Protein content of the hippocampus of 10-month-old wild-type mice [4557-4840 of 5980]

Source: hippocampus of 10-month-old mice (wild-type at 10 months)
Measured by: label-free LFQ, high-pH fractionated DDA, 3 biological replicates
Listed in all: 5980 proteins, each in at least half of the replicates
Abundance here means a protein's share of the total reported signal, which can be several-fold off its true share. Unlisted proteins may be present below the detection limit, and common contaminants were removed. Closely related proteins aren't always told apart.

Rank	Gene	Accession	Description	Share (ppm)
4557	Tmub1	Q9JMG3	Transmembrane and ubiquitin-like domain-containing protein 1	3.6
4558	Stau2	Q8CJ67	Double-stranded RNA-binding protein Staufen homolog 2	3.6
4559	Lzts1	P60853	Leucine zipper putative tumor suppressor 1	3.6
4560	Plscr3	Q9JIZ9	Phospholipid scramblase 3	3.6
4561	Fermt3	Q8K1B8	Fermitin family homolog 3	3.6
4562	Miga2	Q8BK03	Mitoguardin 2	3.6
4563	Tmem201	A2A8U2	Transmembrane protein 201	3.6
4564	Tram1	Q91V04	Translocating chain-associated membrane protein 1	3.6
4565	Jak1	P52332	Tyrosine-protein kinase JAK1	3.6
4566	Top3b	Q9Z321	DNA topoisomerase 3-beta-1	3.6
4567	Hdac5	Q9Z2V6	Histone deacetylase 5	3.6
4568	Ccm2	Q8K2Y9	Cerebral cavernous malformations protein 2 homolog	3.6
4569	Wrnip1	Q91XU0	ATPase WRNIP1	3.6
4570	Hdac4	Q6NZM9	Histone deacetylase 4	3.6
4571	Vars2	Q3U2A8	Valine--tRNA ligase, mitochondrial	3.6
4572	Sfr1	Q8BP27	Swi5-dependent recombination DNA repair protein 1 homolog	3.6
4573	Rusf1	Q91W34	RUS family member 1	3.6
4574	Tamalin	Q9JJA9	General receptor for phosphoinositides 1-associated scaffold protein	3.6
4575	Wwox	Q91WL8	WW domain-containing oxidoreductase	3.6
4576	Trmt10c	Q3UFY8	tRNA methyltransferase 10 homolog C	3.6
4577	Smpd2	O70572	Sphingomyelin phosphodiesterase 2	3.6
4578	Gopc	Q8BH60	Golgi-associated PDZ and coiled-coil motif-containing protein	3.6
4579	Tmcc3	Q8R310	Transmembrane and coiled-coil domain protein 3	3.6
4580	Jakmip1	Q8BVL9	Janus kinase and microtubule-interacting protein 1	3.6
4581	Selenof	Q9ERR7	Selenoprotein F	3.6
4582	Tango2	P54797	Transport and Golgi organization 2 homolog	3.6
4583	Cog5	Q8C0L8	Conserved oligomeric Golgi complex subunit 5	3.6
4584	Rwdd4	Q9CPR1	RWD domain-containing protein 4	3.6
4585	Grk3	Q3UYH7	G protein-coupled receptor kinase 3	3.6
4586	Mrpl14	Q9D1I6	Large ribosomal subunit protein uL14m	3.6
4587	Dglucy	Q8BH86	D-glutamate cyclase, mitochondrial	3.6
4588	Pla2g15	Q8VEB4	Lysosomal phospholipase A and acyltransferase	3.5
4589	Ugt8	Q64676	2-hydroxyacylsphingosine 1-beta-galactosyltransferase	3.5
4590	Spred1	Q924S8	Sprouty-related, EVH1 domain-containing protein 1	3.5
4591	Brd2	Q7JJ13	Bromodomain-containing protein 2	3.5
4592	Wdr81	Q5ND34	WD repeat-containing protein 81	3.5
4593	Tspan15	F7BWT7	Tetraspanin-15	3.5
4594	Dpm3	Q9D1Q4	Dolichol-phosphate mannosyltransferase subunit 3	3.5
4595	Acot8	P58137	Acyl-coenzyme A thioesterase 8	3.5
4596	Mrpl1	Q99N96	Large ribosomal subunit protein uL1m	3.5
4597	Tmem222	Q8BVA2	Transmembrane protein 222	3.5
4598	Lpp	Q8BFW7	Lipoma-preferred partner homolog	3.5
4599	Klc4	Q9DBS5	Kinesin light chain 4	3.5
4600	Pik3cb	Q8BTI9	Phosphatidylinositol 4,5-bisphosphate 3-kinase catalytic subunit beta isoform	3.5
4601	Prpf38a	Q4FK66	Pre-mRNA-splicing factor 38A	3.5
4602	Ccdc91	Q9D8L5	Coiled-coil domain-containing protein 91	3.5
4603	Commd4	Q9CQ02	COMM domain-containing protein 4	3.5
4604	Stx17	Q9D0I4	Syntaxin-17	3.5
4605	Fam171a1	A2ATK9	Family with sequence similarity 171, member A1	3.5
4606	Alg5	Q9DB25	Dolichyl-phosphate beta-glucosyltransferase	3.5
4607	Rbm26	Q6NZN0	RNA-binding protein 26	3.5
4608	Ubap2	Q91VX2	Ubiquitin-associated protein 2	3.5
4609	Ubl7	Q91W67	Ubiquitin-like protein 7	3.5
4610	Arih2	Q9Z1K6	E3 ubiquitin-protein ligase ARIH2	3.5
4611	Scamp2	Q9ERN0	Secretory carrier-associated membrane protein 2	3.5
4612	Lysmd1	Q9D0E3	LysM and putative peptidoglycan-binding domain-containing protein 1	3.5
4613	Spcs1	Q9D958	Signal peptidase complex subunit 1	3.5
4614	Rfk	Q8CFV9	Riboflavin kinase	3.5
4615	Stam2	O88811	Signal transducing adapter molecule 2	3.5
4616	Map3k4	O08648	Mitogen-activated protein kinase kinase kinase 4	3.5
4617	Dennd5b	A2RSQ0	DENN domain-containing protein 5B	3.5
4618	Neurod2	Q62414	Neurogenic differentiation factor 2	3.5
4619	Fbxo38	Q8BMI0	F-box only protein 38	3.5
4620	Gale	Q8R059	UDP-glucose 4-epimerase	3.5
4621	Kcna6	Q61923	Potassium voltage-gated channel subfamily A member 6	3.5
4622	Jagn1	Q5XKN4	Protein jagunal homolog 1	3.5
4623	Parl	Q5XJY4	Presenilin-associated rhomboid-like protein, mitochondrial	3.5
4624	Ythdf1	P59326	YTH domain-containing family protein 1	3.5
4625	Erbin	Q80TH2	Erbin	3.5
4626	P2rx7	Q9Z1M0	P2X purinoceptor 7	3.5
4627	Nt5c1a	A3KFX0	Cytosolic 5'-nucleotidase 1A	3.5
4628	Sncg	Q9Z0F7	Gamma-synuclein	3.5
4629	Hm13	Q9D8V0	Signal peptide peptidase	3.5
4630	Tstd3	Q9D0B5	Thiosulfate sulfurtransferase/rhodanese-like domain-containing protein 3	3.4
4631	Bgn	P28653	Biglycan	3.4
4632	Slc7a2	P18581	Cationic amino acid transporter 2	3.4
4633	Rictor	Q6QI06	Rapamycin-insensitive companion of mTOR	3.4
4634	Bad	Q61337	Bcl2-associated agonist of cell death	3.4
4635	Lrrtm4	Q80XG9	Leucine-rich repeat transmembrane neuronal protein 4	3.4
4636	Irf2bp1	Q8R3Y8	Interferon regulatory factor 2-binding protein 1	3.4
4637	Stard10	Q9JMD3	START domain-containing protein 10	3.4
4638	Tmed4	Q8R1V4	Transmembrane emp24 domain-containing protein 4	3.4
4639	Ankrd46	Q8BTZ5	Ankyrin repeat domain-containing protein 46	3.4
4640	Iqgap3	B9EKT6	IQ motif containing GTPase activating protein 3	3.4
4641	Cntnap5c	Q0V8T7	Contactin-associated protein like 5-3	3.4
4642	Usp25	P57080	Ubiquitin carboxyl-terminal hydrolase 25	3.4
4643	Bcl2l1	Q64373	Bcl-2-like protein 1	3.4
4644	Pir	Q9D711	Pirin	3.4
4645	Adgra1	Q8C4G9	Adhesion G protein-coupled receptor A1	3.4
4646	Slc15a2	Q9ES07	Solute carrier family 15 member 2	3.4
4647	Vamp4	O70480	Vesicle-associated membrane protein 4	3.4
4648	Mterf2	Q8BKY8	Transcription termination factor 2, mitochondrial	3.4
4649	Vezt	Q3ZK22	Vezatin	3.4
4650	Nyap2	Q8BM65	Neuronal tyrosine-phosphorylated phosphoinositide-3-kinase adapter 2	3.4
4651	Ublcp1	Q8BGR9	Ubiquitin-like domain-containing CTD phosphatase 1	3.4
4652	Ptprt	Q99M80	Receptor-type tyrosine-protein phosphatase T	3.4
4653	Glrx2	Q923X4	Glutaredoxin-2, mitochondrial	3.4
4654	Aamp	Q8K2C1	Angio-associated migratory cell protein	3.4
4655	Cstf1	Q99LC2	Cleavage stimulation factor subunit 1	3.4
4656	Cdk4	P30285	Cyclin-dependent kinase 4	3.4
4657	Cybc1	Q3TYS2	Cytochrome b-245 chaperone 1	3.4
4658	Rcbtb1	Q6NXM2	RCC1 and BTB domain-containing protein 1	3.4
4659	Stom	P54116	Stomatin	3.4
4660	Vps37c	Q8R105	Vacuolar protein sorting-associated protein 37C	3.4
4661	Nhp2	Q9CRB2	H/ACA ribonucleoprotein complex subunit 2	3.3
4662	Gnpat	P98192	Dihydroxyacetone phosphate acyltransferase	3.3
4663	Mrpl32	Q9DCI9	Large ribosomal subunit protein bL32m	3.3
4664	Ankrd63	A2ARS0	Ankyrin repeat domain-containing protein 63	3.3
4665	Mrpl17	Q9D8P4	Large ribosomal subunit protein bL17m	3.3
4666	Tbcel	Q8C5W3	Tubulin-specific chaperone cofactor E-like protein	3.3
4667	Rgma	Q6PCX7	Repulsive guidance molecule A	3.3
4668	Stx5	Q8K1E0	Syntaxin-5	3.3
4669	Fgf1	P61148	Fibroblast growth factor 1	3.3
4670	Maea	Q4VC33	E3 ubiquitin-protein transferase MAEA	3.3
4671	Cr1l	Q64735	Complement component receptor 1-like protein	3.3
4672	Dcp1a	Q91YD3	mRNA-decapping enzyme 1A	3.3
4673	Lyrm7	Q9DA03	Complex III assembly factor LYRM7	3.3
4674	Mfap1	Q9CQU1	Microfibrillar-associated protein 1	3.3
4675	Abca3	Q6AXE3	ATP-binding cassette, sub-family A member 3	3.3
4676	Nup107	Q8BH74	Nuclear pore complex protein Nup107	3.3
4677	Steap3	Q8CI59	Metalloreductase STEAP3	3.3
4678	Dcaf11	Q91VU6	DDB1- and CUL4-associated factor 11	3.3
4679	Ccdc25	Q78PG9	Coiled-coil domain-containing protein 25	3.3
4680	Pja2	Q80U04	E3 ubiquitin-protein ligase Praja-2	3.3
4681	Cldn12	Q9ET43	Claudin-12	3.3
4682	Lrrfip2	Q91WK0	Leucine-rich repeat flightless-interacting protein 2	3.3
4683	Chrm3	Q9ERZ3	Muscarinic acetylcholine receptor M3	3.3
4684	Prkci	Q62074	Protein kinase C iota type	3.2
4685	Kif21b	Q9QXL1	Kinesin-like protein KIF21B	3.2
4686	Cog7	Q3UM29	Conserved oligomeric Golgi complex subunit 7	3.2
4687	Plekha1	Q8BUL6	Pleckstrin homology domain-containing family A member 1	3.2
4688	Ctss	O70370	Cathepsin S	3.2
4689	Smpd4	Q6ZPR5	Sphingomyelin phosphodiesterase 4	3.2
4690	Tfcp2	Q9ERA0	Alpha-globin transcription factor CP2	3.2
4691	Npc1	O35604	NPC intracellular cholesterol transporter 1	3.2
4692	Pfdn4	E9Q6U4	Prefoldin subunit 4	3.2
4693	Osbpl9	A2A8Z1	Oxysterol-binding protein-related protein 9	3.2
4694	Smarcb1	Q9Z0H3	SWI/SNF-related matrix-associated actin-dependent regulator of chromatin subfamily B member 1	3.2
4695	Fcho2	Q3UQN2	F-BAR domain only protein 2	3.2
4696	Kank4	Q6P9J5	KN motif and ankyrin repeat domain-containing protein 4	3.2
4697	Rnf11	Q9QYK7	RING finger protein 11	3.2
4698	Mrps11	Q9DCA2	Small ribosomal subunit protein uS11m	3.2
4699	Axl	Q00993	Tyrosine-protein kinase receptor UFO	3.2
4700	C1ql3	Q9ESN4	Complement C1q-like protein 3	3.2
4701	Tex264	E9Q137	Testis-expressed protein 264 homolog	3.2
4702	Ephb6	O08644	Ephrin type-B receptor 6	3.2
4703	Cyth1	Q9QX11	Cytohesin-1	3.2
4704	Ppp1r3f	Q9JIG4	Protein phosphatase 1 regulatory subunit 3F	3.2
4705	1600014C10Rik	Q8WUR0	Protein C19orf12 homolog	3.2
4706	Arl5a/Arl5b	Q80ZU0	ADP-ribosylation factor-like protein 5A	3.2
4707	Ergic2	Q9CR89	Endoplasmic reticulum-Golgi intermediate compartment protein 2	3.2
4708	Pde8a	O88502	High affinity cAMP-specific and IBMX-insensitive 3',5'-cyclic phosphodiesterase 8A	3.2
4709	Abhd4	Q8VD66	(Lyso)-N-acylphosphatidylethanolamine lipase	3.2
4710	Ppp1r8	Q8R3G1	Nuclear inhibitor of protein phosphatase 1	3.2
4711	Sipa1l2	Q80TE4	Signal-induced proliferation-associated 1-like protein 2	3.2
4712	Rundc3b	Q6PDC0	RUN domain-containing protein 3B	3.2
4713	Cuedc2	Q9CXX9	CUE domain-containing protein 2	3.2
4714	Mctp1	E9PV86	Multiple C2 and transmembrane domain-containing protein 1	3.2
4715	Ankh	Q9JHZ2	Mineralization regulator ANKH	3.2
4716	Akr1b7	P21300	Aldo-keto reductase family 1 member B7	3.2
4717	Armh3	Q6PD19	Armadillo-like helical domain-containing protein 3	3.1
4718	Sec14l1	A8Y5H7	SEC14-like protein 1	3.1
4719	Ostf1	Q62422	Osteoclast-stimulating factor 1	3.1
4720	Mfn1	Q811U4	Mitofusin-1	3.1
4721	Cpsf1	Q9EPU4	Cleavage and polyadenylation specificity factor subunit 1	3.1
4722	Zbtb20	Q8K0L9	Zinc finger and BTB domain-containing protein 20	3.1
4723	Pcdh17	Q5HZI5	Protocadherin 17	3.1
4724	Dhdh	Q9DBB8	Trans-1,2-dihydrobenzene-1,2-diol dehydrogenase	3.1
4725	Rnf20	Q5DTM8	E3 ubiquitin-protein ligase BRE1A	3.1
4726	Wars2	Q9CYK1	Tryptophan--tRNA ligase, mitochondrial	3.1
4727	Arsg	Q3TYD4	Arylsulfatase G	3.1
4728	Heatr6	Q6P1G0	HEAT repeat-containing protein 6	3.1
4729	Qtrt1	Q9JMA2	Queuine tRNA-ribosyltransferase catalytic subunit 1	3.1
4730	Zwint	Q9CQU5	Outer kinetochore KNL1 complex subunit ZWINT	3.1
4731	Sidt1	Q6AXF6	SID1 transmembrane family member 1	3.1
4732	Ipo13	Q8K0C1	Importin-13	3.1
4733	Slc43a2	Q8CGA3	Large neutral amino acids transporter small subunit 4	3.1
4734	Srp9	P49962	Signal recognition particle 9 kDa protein	3.1
4735	Phospho1	Q8R2H9	Phosphoethanolamine/phosphocholine phosphatase	3.1
4736	Ei24	Q61070	Etoposide-induced protein 2.4	3.1
4737	Golm2	Q6P2L7	Protein GOLM2	3.1
4738	Cpsf3	Q9QXK7	Cleavage and polyadenylation specificity factor subunit 3	3.1
4739	Scrg1	O88745	Scrapie-responsive protein 1	3.1
4740	Lsm3	P62311	U6 snRNA-associated Sm-like protein LSm3	3.1
4741	Gm20441	G3UYJ7	glutathione transferase	3.1
4742	Riok1	Q922Q2	Serine/threonine-protein kinase RIO1	3
4743	Tatdn1	Q6P8M1	Deoxyribonuclease TATDN1	3
4744	Bag3	Q3TAM9	BAG family molecular chaperone regulator 3	3
4745	Ctif	Q6PEE2	CBP80/20-dependent translation initiation factor	3
4746	Bcl11b	Q99PV8	B-cell lymphoma/leukemia 11B	3
4747	Slc25a24	Q8BMD8	Mitochondrial adenyl nucleotide antiporter SLC25A24	3
4748	Mindy2	Q6PDI6	Ubiquitin carboxyl-terminal hydrolase MINDY-2	3
4749	Ttc3	O88196	E3 ubiquitin-protein ligase TTC3	3
4750	Col6a2	Q02788	Collagen alpha-2(VI) chain	3
4751	Prelp	Q9JK53	Prolargin	3
4752	Ube2j1	Q9JJZ4	Ubiquitin-conjugating enzyme E2 J1	3
4753	Atp11c	Q9QZW0	Phospholipid-transporting ATPase 11C	3
4754	Gigyf2	Q6Y7W8	GRB10-interacting GYF protein 2	3
4755	Lmtk2	Q3TYD6	Serine/threonine-protein kinase LMTK2	3
4756	Tax1bp1	Q3UKC1	Tax1-binding protein 1 homolog	3
4757	Cdh9	P70407	Cadherin-9	3
4758	Mtmr3	Q8K296	Phosphatidylinositol-3,5-bisphosphate 3-phosphatase MTMR3	3
4759	Pex16	Q91XC9	Peroxisomal membrane protein PEX16	3
4760	Rgs9	O54828	Regulator of G-protein signaling 9	3
4761	Pnck	Q9QYK9	Calcium/calmodulin-dependent protein kinase type 1B	3
4762	Arhgef25	Q9CWR0	Rho guanine nucleotide exchange factor 25	3
4763	Akt2	Q60823	RAC-beta serine/threonine-protein kinase	3
4764	Jph4	Q76JQ0	MKIAA1831 protein	3
4765	Derl1	Q99J56	Derlin-1	3
4766	Dhx57	Q6P5D3	Putative ATP-dependent RNA helicase DHX57	3
4767	Necap2	Q9D1J1	Adaptin ear-binding coat-associated protein 2	3
4768	Os9	Q8K2C7	Protein OS-9	3
4769	Niban2	Q8R1F1	Protein Niban 2	3
4770	Eny2	Q9JIX0	Transcription and mRNA export factor ENY2	3
4771	Zdhhc17	Q80TN5	Palmitoyltransferase ZDHHC17	3
4772	Mrps26	Q80ZS3	Small ribosomal subunit protein mS26	3
4773	Nacc1	Q7TSZ8	Nucleus accumbens-associated protein 1	3
4774	Tnfrsf21	Q9EPU5	Tumor necrosis factor receptor superfamily member 21	3
4775	Akap9	Q70FJ1	A-kinase anchor protein 9	3
4776	Efnb2	P52800	Ephrin-B2	3
4777	Smc5	Q8CG46	Structural maintenance of chromosomes protein 5	3
4778	Elp5	Q99L85	Elongator complex protein 5	3
4779	Msi1	Q61474	RNA-binding protein Musashi homolog 1	3
4780	Rnf25	Q9QZR0	E3 ubiquitin-protein ligase RNF25	2.9
4781	Nucb2	P81117	Nucleobindin-2	2.9
4782	Tnrc6b	Q8BKI2	Trinucleotide repeat-containing gene 6B protein	2.9
4783	Trp53rka	Q5U452	non-specific serine/threonine protein kinase	2.9
4784	Asphd1	Q2TA57	Aspartate beta-hydroxylase domain-containing protein 1	2.9
4785	Sorbs3	Q9R1Z8	Vinexin	2.9
4786	Dhps	Q3TXU5	Deoxyhypusine synthase	2.9
4787	Pigg	D3Z4I0	Phosphatidylinositol glycan anchor biosynthesis, class G	2.9
4788	Mon1a	Q6PDG8	Vacuolar fusion protein MON1 homolog A	2.9
4789	Upf3b	Q3ULL6	UPF3 regulator of nonsense transcripts homolog B (yeast)	2.9
4790	Garem1	Q3UFT3	GRB2-associated and regulator of MAPK protein	2.9
4791	Amigo1	Q80ZD8	Amphoterin-induced protein 1	2.9
4792	Myl9	Q9CQ19	Myosin regulatory light polypeptide 9	2.9
4793	Tle3	Q08122	Transducin-like enhancer protein 3	2.9
4794	Fndc3a	Q8BX90	Fibronectin type-III domain-containing protein 3A	2.9
4795	Pmvk	Q9D1G2	Phosphomevalonate kinase	2.9
4796	Fam117b	Q3U3E2	Protein FAM117B	2.9
4797	Cog4	Q8R1U1	Conserved oligomeric Golgi complex subunit 4	2.9
4798	Khdrbs2	Q9WU01	KH domain-containing, RNA-binding, signal transduction-associated protein 2	2.9
4799	Nrip3	Q9JJR9	Nuclear receptor-interacting protein 3	2.9
4800	Smarcd2	Q99JR8	SWI/SNF-related matrix-associated actin-dependent regulator of chromatin subfamily D member 2	2.9
4801	Cdk16	Q04735	Cyclin-dependent kinase 16	2.9
4802	Csad	Q9DBE0	Cysteine sulfinic acid decarboxylase	2.9
4803	Ntpcr	Q9CQA9	Cancer-related nucleoside-triphosphatase homolog	2.9
4804	Tmem50b	Q9D1X9	Transmembrane protein 50B	2.9
4805	Vma22	Q8VE99	Vacuolar ATPase assembly protein VMA22	2.9
4806	Col1a2	Q01149	Collagen alpha-2(I) chain	2.9
4807	Coa6	Q8BGD8	Cytochrome c oxidase assembly factor 6 homolog	2.9
4808	Cul9	Q80TT8	Cullin-9	2.9
4809	Strip2	Q8C9H6	Striatin-interacting proteins 2	2.8
4810	Polr2g	P62488	DNA-directed RNA polymerase II subunit RPB7	2.8
4811	Clcn2	Q9R0A1	Chloride channel protein 2	2.8
4812	Foxred1	Q3TQB2	FAD-dependent oxidoreductase domain-containing protein 1	2.8
4813	Ston2	Q8BZ60	Stonin-2	2.8
4814	Dph2	Q9CR25	2-(3-amino-3-carboxypropyl)histidine synthase subunit 2	2.8
4815	Fastkd2	Q922E6	FAST kinase domain-containing protein 2, mitochondrial	2.8
4816	Tmem126b	Q9D1R1	Complex I assembly factor TMEM126B, mitochondrial	2.8
4817	Tspan14	Q8QZY6	Tetraspanin-14	2.8
4818	Adarb1	Q91ZS8	Double-stranded RNA-specific editase 1	2.8
4819	Alg10b	Q3UGP8	Dol-P-Glc:Glc(2)Man(9)GlcNAc(2)-PP-Dol alpha-1,2-glucosyltransferase	2.8
4820	Csnk1g1	Q8BTH8	Casein kinase I isoform gamma-1	2.8
4821	Zc3h18	Q0P678	Zinc finger CCCH domain-containing protein 18	2.8
4822	Scaf8	Q6DID3	SR-related and CTD-associated factor 8	2.8
4823	Decr2	Q9WV68	Peroxisomal 2,4-dienoyl-CoA reductase [(3E)-enoyl-CoA-producing]	2.8
4824	Rbfox1	Q9JJ43	RNA binding protein fox-1 homolog 1	2.8
4825	Gtf3c4	Q8BMQ2	General transcription factor 3C polypeptide 4	2.8
4826	Taok3	Q8BYC6	Serine/threonine-protein kinase TAO3	2.8
4827	Lrfn2	Q80TG9	Leucine-rich repeat and fibronectin type-III domain-containing protein 2	2.8
4828	Tmem120a	Q8C1E7	Transmembrane protein 120A	2.8
4829	Npy2r	P97295	Neuropeptide Y receptor type 2	2.8
4830	Nxf1	Q99JX7	Nuclear RNA export factor 1	2.8
4831	Tmem63c	Q8CBX0	Osmosensitive cation channel TMEM63C	2.8
4832	Lpcat3	Q91V01	Lysophospholipid acyltransferase 5	2.8
4833	Wdr36	Q3TA68	WD repeat domain 36	2.8
4834	Med1	Q925J9	Mediator of RNA polymerase II transcription subunit 1	2.8
4835	Fdft1	P53798	Squalene synthase	2.8
4836	Fmc1	Q9CR13	Protein FMC1 homolog	2.8
4837	Hdhd5	Q91WM2	Haloacid dehalogenase-like hydrolase domain-containing 5	2.8
4838	Spats2	Q8K1N4	Spermatogenesis-associated serine-rich protein 2	2.8
4839	Gna12	P27600	Guanine nucleotide-binding protein subunit alpha-12	2.8
4840	Ablim3	Q69ZX8	Actin-binding LIM protein 3	2.8